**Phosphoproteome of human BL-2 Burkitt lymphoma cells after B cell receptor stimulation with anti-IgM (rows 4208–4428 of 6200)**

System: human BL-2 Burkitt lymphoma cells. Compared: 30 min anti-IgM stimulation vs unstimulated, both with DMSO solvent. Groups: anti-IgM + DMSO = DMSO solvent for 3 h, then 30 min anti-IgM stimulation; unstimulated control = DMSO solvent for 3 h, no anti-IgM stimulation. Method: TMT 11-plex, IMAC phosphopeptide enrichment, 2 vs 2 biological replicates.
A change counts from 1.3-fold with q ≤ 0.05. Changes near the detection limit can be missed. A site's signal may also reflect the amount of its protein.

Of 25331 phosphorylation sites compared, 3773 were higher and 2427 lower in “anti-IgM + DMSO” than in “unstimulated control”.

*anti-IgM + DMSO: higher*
Gene name	Residue	Accession	Fold change	Same direction in
GOSR1	T5	O95249	1.7x	2/2
RCSD1	S268	Q6JBY9	1.7x	2/2
ENSA	S108	O43768	1.7x	2/2
BCL6	S366	P41182	1.7x	2/2
EAPP	S82	Q56P03	1.7x	2/2
GGA2	S73	Q9UJY4	1.7x	2/2
TOP2B	T1292	Q02880	1.7x	2/2
SRPRA	S332	P08240	1.7x	2/2
KDM4B	S566	O94953	1.7x	2/2
ARF6	T41	P62330	1.7x	2/2
VASP	S305	P50552	1.7x	2/2
TUBA1A	Y282	Q71U36	1.7x	2/2
CLNS1A	Y214	P54105	1.7x	2/2
DBNL	S283	Q9UJU6	1.7x	2/2
CD2AP	Y88	Q9Y5K6	1.7x	2/2
DICER1	Y1438	Q9UPY3	1.7x	2/2
NFIL3	S301	Q16649	1.7x	2/2
RASAL3	S994	Q86YV0	1.7x	2/2
ELMO1	S342	Q92556	1.7x	2/2
MIS18A	S26	Q9NYP9	1.7x	2/2
CBLB	S977	Q13191	1.7x	2/2
GIT1	T601	Q9Y2X7	1.7x	2/2
RMI1	S284	Q9H9A7	1.7x	2/2
PDXDC1	Y677	Q6P996	1.7x	2/2
SPIRE1	S464 and/or S465 and/or S467	Q08AE8	1.7x	2/2
PIKFYVE	S1549	Q9Y2I7	1.7x	2/2
ADAR	T603	P55265	1.7x	2/2
MCM10	S150	Q7L590	1.7x	2/2
GPBP1L1	S21	Q9HC44	1.7x	2/2
STX7	S126	O15400	1.7x	2/2
CUX1	S927	P39880-3	1.7x	2/2
TAF7	S171	Q15545	1.7x	2/2
RFXAP	S216	O00287	1.7x	2/2
PIK3C2A	T332	O00443	1.7x	2/2
SYK	Y630	P43405	1.7x	2/2
SOS1	S401	Q07889	1.7x	2/2
CASKIN2	S471	Q8WXE0	1.7x	2/2
CIC	S1630	Q96RK0	1.7x	2/2
KLC4	S519	Q9NSK0	1.7x	2/2
CEP95	S212	Q96GE4	1.7x	2/2
CEP97	S416	Q8IW35	1.7x	2/2
LIMA1	S490	Q9UHB6	1.7x	2/2
PREX1	S319	Q8TCU6	1.7x	2/2
MORC2	S696	Q9Y6X9	1.7x	2/2
ARHGAP21	S924	Q5T5U3	1.7x	2/2
EXOC3	S723	O60645	1.7x	2/2
CLASP1	S1091	Q7Z460	1.7x	2/2
ESF1	S198	Q9H501	1.7x	2/2
METTL18	S49	O95568	1.7x	2/2
NAA30	S199	Q147X3	1.7x	2/2
MCPH1	T543	Q8NEM0	1.7x	2/2
ZC3H13	S473	Q5T200	1.7x	2/2
DDX3X	S152	O00571	1.7x	2/2
MACF1	S7282	Q9UPN3-2	1.7x	2/2
DDX3X	S92	O00571	1.7x	2/2
FLNA	S2158	P21333	1.7x	2/2
EIF4G1	T757	Q04637	1.7x	2/2
ETF1	S70	P62495	1.7x	2/2
PRRC2A	T807	P48634	1.7x	2/2
ATP13A1	S903	Q9HD20	1.7x	2/2
LRRFIP1	S81	Q32MZ4	1.7x	2/2
ARHGAP30	T1020	Q7Z6I6	1.7x	2/2
ZFC3H1	S726	O60293	1.7x	2/2
VAMP8	S18	Q9BV40	1.7x	2/2
MAPK1	T185	P28482	1.7x	2/2
CSK	Y184	P41240	1.7x	2/2
CHORDC1	T199	Q9UHD1	1.7x	2/2
SASS6	S608	Q6UVJ0	1.7x	2/2
CCM2	S393	Q9BSQ5	1.7x	2/2
SIPA1L1	S1549	O43166	1.7x	2/2
LCP1	Y300	P13796	1.7x	2/2
RPL14	S170	P50914	1.7x	2/2
REPS1	S272	Q96D71	1.7x	2/2
PPM1G	T528	O15355	1.7x	2/2
ZMYM2	S305	Q9UBW7	1.7x	2/2
YIPF1	S47	Q9Y548	1.7x	2/2
KANK2	S19	Q63ZY3	1.7x	2/2
ZC3H11A	S761	O75152	1.7x	2/2
CCDC88A	S1417	Q3V6T2	1.7x	2/2
SYAP1	S86	Q96A49	1.7x	2/2
FUS	S346	P35637	1.7x	2/2
DENND1A	S546	Q8TEH3	1.7x	2/2
RB1CC1	S222	Q8TDY2	1.7x	2/2
CIZ1	S189	Q9ULV3	1.7x	2/2
FXR1	S585	P51114	1.7x	2/2
PRIMPOL	S255	Q96LW4	1.7x	2/2
CBX4	S434	O00257	1.7x	2/2
WDR11	S406	Q9BZH6	1.7x	2/2
ARL2BP	S157	Q9Y2Y0	1.7x	2/2
NUP98	S612	P52948	1.7x	2/2
MICAL3	T684	Q7RTP6	1.7x	2/2
XPR1	S668	Q9UBH6	1.7x	2/2
CCDC88A	T1421	Q3V6T2	1.7x	2/2
TXLNA	S515	P40222	1.7x	2/2
UBR5	S334	O95071	1.6x	2/2
RBM14	S161	Q96PK6	1.6x	2/2
ADCY7	S269	P51828	1.6x	2/2
PARP1	S41	P09874	1.6x	2/2
LMO7	S919	Q8WWI1	1.6x	2/2
ESPNL	S352	Q6ZVH7	1.6x	2/2
SLC16A7	S472	O60669	1.6x	2/2
SLC9A1	S703	P19634	1.6x	2/2
GAB3	S482	Q8WWW8	1.6x	2/2
ATRX	S703	P46100	1.6x	2/2
RAB23	T208	Q9ULC3	1.6x	2/2
KIDINS220	S882	Q9ULH0	1.6x	2/2
DAB2IP	S895	Q5VWQ8	1.6x	2/2
PI4KA	S257	P42356	1.6x	2/2
TRPS1	S978	Q9UHF7	1.6x	2/2
ADAR	S614	P55265	1.6x	2/2

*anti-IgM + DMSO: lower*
Gene	Site	Accession	Fold change	Same direction in
ZNF768	S139	Q9H5H4	1.4x	2/2
NEDD4L	S475	Q96PU5	1.4x	2/2
SCLY	S129	Q96I15	1.4x	2/2
SMN1	T85	Q16637	1.4x	2/2
MLLT1	S292	Q03111	1.4x	2/2
FLII	S406	Q13045	1.4x	2/2
KIAA1549L	T1507	Q6ZVL6	1.4x	2/2
ITSN1	S904	Q15811	1.4x	2/2
NXF1	S111	Q9UBU9	1.4x	2/2
DPF2	T176	Q92785	1.4x	2/2
CCDC138	T76	Q96M89	1.4x	2/2
ZNF460	S489	Q14592	1.4x	2/2
SOX11	S137	P35716	1.4x	2/2
SLC16A1	S467	P53985	1.4x	2/2
SMG6	S882	Q86US8	1.4x	2/2
RTCB	S300	Q9Y3I0	1.4x	2/2
KIF23	T738	Q02241	1.4x	2/2
MAP1A	S2022	P78559	1.4x	2/2
SPTBN1	S2128	Q01082	1.4x	2/2
LIPE	S855	Q05469	1.4x	2/2
PRC1	S571	O43663	1.4x	2/2
EIF4E2	T68	O60573	1.4x	2/2
CDCA2	S710	Q69YH5	1.4x	2/2
NSRP1	T275	Q9H0G5	1.4x	2/2
FNBP4	S464	Q8N3X1	1.4x	2/2
VGLL4	S267	Q14135	1.4x	2/2
ESF1	S134	Q9H501	1.4x	2/2
LMNB1	S23	P20700	1.4x	2/2
TBC1D23	S474	Q9NUY8	1.4x	2/2
MYCBP2	S2839	O75592	1.4x	2/2
CLSPN	S958	Q9HAW4	1.4x	2/2
DLAT	S358	P10515	1.4x	2/2
ZZZ3	S82	Q8IYH5	1.4x	2/2
SRRM2	S1552	Q9UQ35	1.4x	2/2
CD79A	S215	P11912	1.4x	2/2
MBD6	S200	Q96DN6	1.4x	2/2
SENP6	S335 and/or S336	Q9GZR1	1.4x	2/2
LSR	S643	Q86X29	1.4x	2/2
MATCAP2	S181	Q8NCT3	1.4x	2/2
NUCKS1	T179	Q9H1E3	1.4x	2/2
RB1CC1	S237	Q8TDY2	1.4x	2/2
EIF4G1	S1194	Q04637	1.4x	2/2
ZC3H11A	S132	O75152	1.4x	2/2
MELK	T409	Q14680	1.4x	2/2
ARHGAP27	S633	Q6ZUM4	1.4x	2/2
EEF2K	S474	O00418	1.4x	2/2
NSD3	S590	Q9BZ95	1.4x	2/2
RELB	S37	Q01201	1.4x	2/2
SCRIB	T749	Q14160	1.4x	2/2
WDR13	S70	Q9H1Z4	1.4x	2/2
FOXJ3	S223	Q9UPW0	1.4x	2/2
BLM	T337	P54132	1.4x	2/2
C2CD5	S662	Q86YS7	1.4x	2/2
SMG1	T3573	Q96Q15	1.4x	2/2
FAM83H	S647	Q6ZRV2	1.4x	2/2
ATP2B1	S1178	P20020	1.4x	2/2
NIFK	S218	Q9BYG3	1.4x	2/2
NSD1	S2471	Q96L73	1.4x	2/2
BAZ1B	S160	Q9UIG0	1.4x	2/2
SMARCA4	S1422	P51532	1.4x	2/2
CDK12	S423	Q9NYV4	1.4x	2/2
NCAPG2	T605	Q86XI2	1.4x	2/2
BCLAF1	T355	Q9NYF8	1.4x	2/2
PROSER1	T162	Q86XN7	1.4x	2/2
ZNF652	S100 and/or T103	Q9Y2D9	1.4x	2/2
CDC25B	S238	P30305	1.4x	2/2
KDM3B	S314	Q7LBC6	1.4x	2/2
FAM114A2	S209	Q9NRY5	1.4x	2/2
RBL1	T915	P28749	1.4x	2/2
IQSEC1	S515	Q6DN90	1.4x	2/2
PAK2	T154	Q13177	1.4x	2/2
IRF2BP1	S66	Q8IU81	1.4x	2/2
ZNF263	S153	O14978	1.4x	2/2
LARP1	T724	Q6PKG0	1.4x	2/2
SETX	S1330	Q7Z333	1.4x	2/2
PDS5B	S1162	Q9NTI5	1.4x	2/2
XPC	S397	Q01831	1.4x	2/2
RIF1	S2161	Q5UIP0	1.4x	2/2
UBTF	S412	P17480	1.4x	2/2
KIF23	T450	Q02241	1.4x	2/2
NCOA7	S211	Q8NI08	1.4x	2/2
E2F8	S413	A0AVK6	1.4x	2/2
RB1	S855	P06400	1.4x	2/2
RAB11FIP1	S156	Q6WKZ4	1.4x	2/2
ABR	S72	Q12979	1.4x	2/2
DOCK8	S904	Q8NF50	1.4x	2/2
TMEM209	S228	Q96SK2	1.4x	2/2
KIF22	S412	Q14807	1.4x	2/2
PATL1	T194	Q86TB9	1.4x	2/2
MPND	T224	Q8N594	1.4x	2/2
SLC1A5	S535	Q15758	1.4x	2/2
KMT2A	S279	Q03164	1.4x	2/2
BPTF	S1231	Q12830	1.4x	2/2
ARHGAP19	T446	Q14CB8	1.4x	2/2
WAPL	S221	Q7Z5K2	1.4x	2/2
CCDC9	S376	Q9Y3X0	1.4x	2/2
DYRK2	Y382	Q92630	1.4x	2/2
RACGAP1	T342	Q9H0H5	1.4x	2/2
UFD1	S247	Q92890	1.4x	2/2
TNKS1BP1	S435	Q9C0C2	1.4x	2/2
USF2	S222	Q15853	1.4x	2/2
ZC3H14	S421	Q6PJT7	1.4x	2/2
RFX7	S418	Q2KHR2	1.4x	2/2
YEATS2	S610	Q9ULM3	1.4x	2/2
MARK3	S378	P27448	1.4x	2/2
PRR12	S332	Q9ULL5	1.4x	2/2
SMG1	T3569	Q96Q15	1.4x	2/2
SBF1	S1229	O95248	1.4x	2/2
KDM6A	S818	O15550	1.4x	2/2
ING5	T152	Q8WYH8	1.4x	2/2
RAPGEF1	S360	Q13905	1.3x	2/2